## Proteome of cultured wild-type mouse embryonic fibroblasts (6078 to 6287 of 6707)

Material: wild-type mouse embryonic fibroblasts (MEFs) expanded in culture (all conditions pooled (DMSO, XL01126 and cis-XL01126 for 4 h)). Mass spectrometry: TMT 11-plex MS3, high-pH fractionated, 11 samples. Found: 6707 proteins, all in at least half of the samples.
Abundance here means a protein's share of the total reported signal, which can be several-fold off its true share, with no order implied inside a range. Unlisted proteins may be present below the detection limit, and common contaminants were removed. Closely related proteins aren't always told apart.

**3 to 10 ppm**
symbol	accession	description
Abcb8	Q9CXJ4	Mitochondrial potassium channel ATP-binding subunit
Akap5	D3YVF0	A-kinase anchor protein 5
Amotl1	Q9D4H4	Angiomotin-like protein 1
Ap3s2	Q8BSZ2	AP-3 complex subunit sigma-2
Ap5z1	Q3U829	AP-5 complex subunit zeta-1
Arhgap32	Q811P8	Rho GTPase-activating protein 32
Atg10	Q8R1P4	Ubiquitin-like-conjugating enzyme ATG10
Atp2b2	Q9R0K7	Plasma membrane calcium-transporting ATPase 2
B2m	P01887	Beta-2-microglobulin
Bcl7b	Q921K9	B-cell CLL/lymphoma 7 protein family member B
Camk1d	Q8BW96	Calcium/calmodulin-dependent protein kinase type 1D
Camkk1	Q8VBY2	Calcium/calmodulin-dependent protein kinase kinase 1
Capn5	O08688	Calpain-5
Cbll1	Q9JIY2	E3 ubiquitin-protein ligase Hakai
Ccdc61	Q3UJV1	Centrosomal protein CCDC61
Ccnb2	P30276	G2/mitotic-specific cyclin-B2
Chek2	Q9Z265	Serine/threonine-protein kinase Chk2
Clk1	P22518	Dual specificity protein kinase CLK1
Dnal4	Q9DCM4	Dynein axonemal light chain 4
Dzip3	Q7TPV2	E3 ubiquitin-protein ligase DZIP3
Ebag9	Q9D0V7	Receptor-binding cancer antigen expressed on SiSo cells
F13a1/Epb42	Q8BH61	Coagulation factor XIII A chain
Fahd2a	Q3TC72	Oxaloacetate tautomerase Fahd2a, mitochondrial
Fchsd2	Q3USJ8	F-BAR and double SH3 domains protein 2
Fdx2	Q9CPW2	Ferredoxin-2, mitochondrial
Frk	Q922K9	Tyrosine-protein kinase FRK
Furin	P23188	Furin
Galnt4	O08832	Polypeptide N-acetylgalactosaminyltransferase 4
Gas1	Q01721	Growth arrest-specific protein 1
Gas2l1	Q8JZP9	GAS2-like protein 1
Gja1	P23242	Gap junction alpha-1 protein
Glul	P15105	Glutamine synthetase
Gtf2h2	Q9JIB4	General transcription factor IIH subunit 2
Hdac8	Q8VH37	Histone deacetylase 8
Hells	Q60848	Lymphocyte-specific helicase
Helz	Q6DFV5	Probable helicase with zinc finger domain
Ift25	Q9D6H2	Intraflagellar transport protein 25 homolog
Ilrun	Q3TT38	Protein ILRUN
Klhl20	Q8VCK5	Kelch-like protein 20
Knstrn	Q9D9Z1	Small kinetochore-associated protein
Lin54	Q571G4	Protein lin-54 homolog
Man1a1	P45700	Mannosyl-oligosaccharide 1,2-alpha-mannosidase IA
Manea	Q6NXH2	Glycoprotein endo-alpha-1,2-mannosidase
Mastl	Q8C0P0	Serine/threonine-protein kinase greatwall
Med13	Q5SWW4	Mediator of RNA polymerase II transcription subunit 13
Mettl2	Q8BMK1	tRNA N(3)-cytidine methyltransferase METTL2
Mlf2	Q99KX1	Myeloid leukemia factor 2
Mrm3	Q5ND52	rRNA methyltransferase 3, mitochondrial
Mzt2	Q9CQ25	Mitotic-spindle organizing protein 2
Naaa	Q9D7V9	N-acylethanolamine-hydrolyzing acid amidase
Nagpa	Q8BJ48	N-acetylglucosamine-1-phosphodiester alpha-N-acetylglucosaminidase
Nebl	Q9DC07	LIM zinc-binding domain-containing Nebulette
Neurl4	Q5NCX5	Neuralized-like protein 4
Noa1	Q9JJG9	Nitric oxide-associated protein 1
Nop10	Q9CQS2	H/ACA ribonucleoprotein complex subunit 3
Nudt18	Q3U2V3	8-oxo-dGDP phosphatase NUDT18
Parp2	O88554	Poly [ADP-ribose] polymerase 2
Pcdhb18/Pcdhb8	Q91Y02	Protocadherin beta-18
Phaf1	Q922R1	Phagosome assembly factor 1
Pms2	P54279	Mismatch repair endonuclease PMS2
Polk	Q9QUG2	DNA polymerase kappa
Polr1d	P97304	DNA-directed RNA polymerases I and III subunit RPAC2
Polr3h	Q9D2C6	DNA-directed RNA polymerase III subunit RPC8
Ppt2	O35448	Lysosomal thioesterase PPT2
Prag1	Q571I4	Inactive tyrosine-protein kinase PRAG1
Ptp4a1	Q63739	Protein tyrosine phosphatase type IVA 1
Q5XFZ0	Q5XFZ0	UPF0711 protein C18orf21 homolog
Rap1gap2	Q5SVL6	Rap1 GTPase-activating protein 2
Rhbdf2	Q80WQ6	Inactive rhomboid protein 2
Sap130	Q8BIH0	Histone deacetylase complex subunit SAP130
Sec22a	Q8BH47	Vesicle-trafficking protein SEC22a
Sfxn2	Q925N2	Sideroflexin-2
Sh3bgrl2	Q8BG73	SH3 domain-binding glutamic acid-rich-like protein 2
Slc20a2	Q80UP8	Sodium-dependent phosphate transporter 2
Slc25a30/Slc25a14	Q9CR58	Kidney mitochondrial carrier protein 1
Sntb1	Q99L88	Beta-1-syntrophin
Snx25	Q3ZT31	Sorting nexin-25
Spc24	Q9D083	Kinetochore protein Spc24
Stk11	Q9WTK7	Serine/threonine-protein kinase STK11
Taf8	Q9EQH4	Transcription initiation factor TFIID subunit 8
Terf2ip	Q91VL8	Telomeric repeat-binding factor 2-interacting protein 1
Tespa1	Q3U132	Protein TESPA1
Timm8b	P62077	Mitochondrial import inner membrane translocase subunit Tim8 B
Tle3	Q08122	Transducin-like enhancer protein 3
Tor3a	Q9ER38	Torsin-3A
Trdmt1	O55055	tRNA (cytosine(38)-C(5))-methyltransferase
Trim2	Q9ESN6	Tripartite motif-containing protein 2
Trub1	Q8C0D0	Pseudouridylate synthase TRUB1
Ubtd1	Q91WB7	Ubiquitin domain-containing protein 1
Vav2	Q60992	Guanine nucleotide exchange factor VAV2
Vma12	Q5SYH2	Vacuolar ATPase assembly protein VMA12
Yeats4	Q9CR11	YEATS domain-containing protein 4
Znf385a	Q8VD12	Zinc finger protein 385A
Znf740	Q6NZQ6	Zinc finger protein 740
Znhit2	Q9QY66	Zinc finger HIT domain-containing protein 2

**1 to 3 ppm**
gene	protein id	name
Abca1	P41233	Phospholipid-transporting ATPase ABCA1
Abca3	Q8R420	Phospholipid-transporting ATPase ABCA3
Acot1	O55137	Acyl-coenzyme A thioesterase 1
Adissp	Q9D1K7	Adipose-secreted signaling protein
Agtpbp1	Q641K1	Cytosolic carboxypeptidase 1
Ankrd54	Q91WK7	Ankyrin repeat domain-containing protein 54
Apobec3	Q99J72	DNA dC->dU-editing enzyme APOBEC-3
Arrb2	Q91YI4	Beta-arrestin-2
Arrdc1	Q99KN1	Arrestin domain-containing protein 1
Asb8	Q91ZT9	Ankyrin repeat and SOCS box protein 8
Aspm	Q8CJ27	Abnormal spindle-like microcephaly-associated protein homolog
Atg4c	Q811C2	Cysteine protease ATG4C
Bag4	Q8CI61	BAG family molecular chaperone regulator 4
Bap1	Q99PU7	Ubiquitin carboxyl-terminal hydrolase BAP1
Brwd1	Q921C3	Bromodomain and WD repeat-containing protein 1
Btd	Q8CIF4	Biotinidase
Ca5b	Q9QZA0	Carbonic anhydrase 5B, mitochondrial
Castor1/Castor2	Q9CWQ8	Cytosolic arginine sensor for mTORC1 subunit 1
Cav2	Q9WVC3	Caveolin-2
Cend1	Q9JKC6	Cell cycle exit and neuronal differentiation protein 1
Cenpc	P49452	Centromere protein C
Chchd4	Q8VEA4	Mitochondrial intermembrane space import and assembly protein 40
Chodl	Q9CXM0	Chondrolectin
Cilp	Q66K08	Cartilage intermediate layer protein 1
Cnksr3	Q8BMA3	Connector enhancer of kinase suppressor of ras 3
Coa6	Q8BGD8	Cytochrome c oxidase assembly factor 6 homolog
Coq5	Q9CXI0	2-methoxy-6-polyprenyl-1,4-benzoquinol methylase, mitochondrial
Crybg3	Q80W49	Beta/gamma crystallin domain-containing protein 3
Cuedc1	Q8R3V6	CUE domain-containing protein 1
Cxadr	P97792	Coxsackievirus and adenovirus receptor homolog
Dck	P43346	Deoxycytidine kinase
Ddx55	Q6ZPL9	ATP-dependent RNA helicase DDX55
Derl1	Q99J56	Derlin-1
Desi2	Q9D291	Deubiquitinase DESI2
Dhx33	Q80VY9	ATP-dependent RNA helicase DHX33
Dus2	Q9D7B1	tRNA-dihydrouridine(20) synthase [NAD(P)+]-like
Efcab6	Q6P1E8	EF-hand calcium-binding domain-containing protein 6
Emsy	Q8BMB0	BRCA2-interacting transcriptional repressor EMSY
Entpd4	Q9DBT4	Ectonucleoside triphosphate diphosphohydrolase 4
Eps8l2	Q99K30	Epidermal growth factor receptor kinase substrate 8-like protein 2
Eva1b	Q8K2Y3	Protein eva-1 homolog B
Evc	P57680	EvC complex member EVC
Fastkd2	Q922E6	FAST kinase domain-containing protein 2, mitochondrial
Fbxo7	Q3U7U3	F-box only protein 7
Fra10ac1	Q8BP78	Protein FRA10AC1 homolog
G6pc3	Q6NSQ9	Glucose-6-phosphatase 3
Gem	P55041	GTP-binding protein GEM
Gigyf1	Q99MR1	GRB10-interacting GYF protein 1
Gng10	Q9CXP8	Guanine nucleotide-binding protein G(I)/G(S)/G(O) subunit gamma-10
Gnptg	Q6S5C2	N-acetylglucosamine-1-phosphotransferase subunit gamma
Grcc10	O35127	Protein C10
Hmgb3	O54879	High mobility group protein B3
Incenp	Q9WU62	Inner centromere protein
Kdm6a	O70546	Lysine-specific demethylase 6A
Lias	Q99M04	Lipoyl synthase, mitochondrial
Maf1	Q9D0U6	Repressor of RNA polymerase III transcription MAF1 homolog
Mau2	Q9D2X5	MAU2 chromatid cohesion factor homolog
Med10	Q9CXU0	Mediator of RNA polymerase II transcription subunit 10
Med20	Q9R0X0	Mediator of RNA polymerase II transcription subunit 20
Mipol1	Q9D9F8	Mirror-image polydactyly gene 1 protein homolog
Moxd1	Q9CXI3	DBH-like monooxygenase protein 1
Ncaph2	Q8BSP2	Condensin-2 complex subunit H2
Ncoa3	O09000	Nuclear receptor coactivator 3
Ndufa3	Q9CQ91	NADH dehydrogenase [ubiquinone] 1 alpha subcomplex subunit 3
Nedd9	O35177	Enhancer of filamentation 1
Oaf	Q8QZR4	Out at first protein homolog
Oard1	Q8R5F3	ADP-ribose glycohydrolase OARD1
Ofd1	Q80Z25	Centriole and centriolar satellite protein OFD1
Paat	Q9D2Q3	ATPase PAAT
Pde7a	P70453	High affinity 3',5'-cyclic-AMP phosphodiesterase 7A
Pdk2	Q9JK42	[Pyruvate dehydrogenase (acetyl-transferring)] kinase isozyme 2, mitochondrial
Phf23	Q8BSN5	PHD finger protein 23
Phkg2	Q9DB30	Phosphorylase b kinase gamma catalytic chain, liver/testis isoform
Pithd1	Q8BWR2	PITH domain-containing protein 1
Pitpnm2	Q6ZPQ6	Membrane-associated phosphatidylinositol transfer protein 2
Pja2	Q80U04	E3 ubiquitin-protein ligase Praja-2
Polr2k	Q63871	DNA-directed RNA polymerases I, II, and III subunit RPABC4
Pop7	Q9DCH2	Ribonuclease P protein subunit p20
Ppm1h	Q3UYC0	Protein phosphatase 1H
Psrc1	Q9D0P7	Proline/serine-rich coiled-coil protein 1
Q9D2X8	Q9D2X8	Uncharacterized protein C8orf76 homolog
Rab40c	Q8VHQ4	Ras-related protein Rab-40C
Retreg1	Q8VE91	Reticulophagy regulator 1
Rnf34	Q99KR6	E3 ubiquitin-protein ligase RNF34
Rpusd2	Q149F1	Pseudouridylate synthase RPUSD2
Rspry1	Q8BVR6	RING finger and SPRY domain-containing protein 1
Senp8	Q9D2Z4	Sentrin-specific protease 8
Sephs2	P97364	Selenide, water dikinase 2
Sgo2a	Q7TSY8	Shugoshin 2A
Slc6a9	P28571	Sodium- and chloride-dependent glycine transporter 1
Spata2	Q8K004	Spermatogenesis-associated protein 2
Spire1	Q52KF3	Protein spire homolog 1
Spsb2	O88838	SPRY domain-containing SOCS box protein 2
Stxbp4	Q9WV89	Syntaxin-binding protein 4
Taf5	Q8C092	Transcription initiation factor TFIID subunit 5
Tcf7l1	Q9Z1J1	Transcription factor 7-like 1
Terf2	O35144	Telomeric repeat-binding factor 2
Tiam1	Q60610	Rho guanine nucleotide exchange factor TIAM1
Timm10b	Q9WV96	Mitochondrial import inner membrane translocase subunit Tim10 B
Tmcc1	Q69ZZ6	Transmembrane and coiled-coil domains protein 1
Tnrc18	Q80WC3	Trinucleotide repeat-containing gene 18 protein
Tomm6	Q9CQN3	Mitochondrial import receptor subunit TOM6 homolog
Trim21	Q62191	E3 ubiquitin-protein ligase TRIM21
Triqk	B2B9E1	Triple QxxK/R motif-containing protein
Ubl7	Q91W67	Ubiquitin-like protein 7
Vma21	Q78T54	Vacuolar ATPase assembly integral membrane protein Vma21
Wdr91	Q7TMQ7	WD repeat-containing protein 91
Zdhhc21	Q9D270	Palmitoyltransferase ZDHHC21
Zdhhc6	Q9CPV7	Palmitoyltransferase ZDHHC6
Znf428	Q8C1M2	Zinc finger protein 428
Znf462	B1AWL2	Zinc finger protein 462
Znf503	Q7TMA2	Zinc finger protein 503
Znf532	Q6NXK2	Zinc finger protein 532
Znf706	Q9D115	Zinc finger protein 706
Znrf2	Q71FD5	E3 ubiquitin-protein ligase ZNRF2